# Smt1-1 – Cycloartenol-C-24-methyltransferase 1, Oryza sativa [Q6ZIX2]

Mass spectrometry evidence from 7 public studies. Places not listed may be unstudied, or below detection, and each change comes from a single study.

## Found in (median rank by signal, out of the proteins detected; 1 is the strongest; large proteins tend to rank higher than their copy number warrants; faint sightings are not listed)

- anther	no. 610 of 1700 (1 study)
- leaf	no. 2200 of 7700 (4 studies, 1100 to 5000)
- shoot	no. 1700 of 4300 (1 study)
- shoot (Oryza sativa with Rhizoctonia solani)	no. 1700 of 4300 (1 study)
- seed	no. 3300 of 6000 (1 study)

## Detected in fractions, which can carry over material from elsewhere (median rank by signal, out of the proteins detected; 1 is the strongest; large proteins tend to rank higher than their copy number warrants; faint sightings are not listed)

- etiolated seedling, plasma membrane	no. 350 of 1500 (1 study)
- leaf sheath, plasma membrane	no. 450 of 1900 (1 study)

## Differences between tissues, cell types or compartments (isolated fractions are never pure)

- seed vs leaf — Oryza sativa — 2.2x lower (n=3)